## Mus musculus Trim69 E3 ubiquitin-protein ligase TRIM69

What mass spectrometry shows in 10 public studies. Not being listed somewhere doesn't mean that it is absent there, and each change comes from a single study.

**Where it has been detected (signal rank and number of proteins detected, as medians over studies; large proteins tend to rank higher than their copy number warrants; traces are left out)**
* sperm [no. 470 of 4200 (3 studies, 350 to 550)]
* round spermatids [no. 2400 of 6100 (2 studies, 2400 to 2500)]
* testis [no. 2600 of 5500 (4 studies, 980 to 3300)]

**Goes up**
* round spermatids vs late diplotene spermatocytes [sorted male germ cells from mouse testis]: 8.1-fold (n=3)

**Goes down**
* Tmem232 knockout vs wild type [sperm from the cauda epididymis of 8-week-old male mice]: 2.8-fold (n=3)
* zygotene vs leptotene spermatocytes [sorted male germ cells from mouse testis]: 4.3-fold (n=3)
* Mov10l1 conditional knockout vs littermate control [testes of adult mice]: 2-fold (n=5)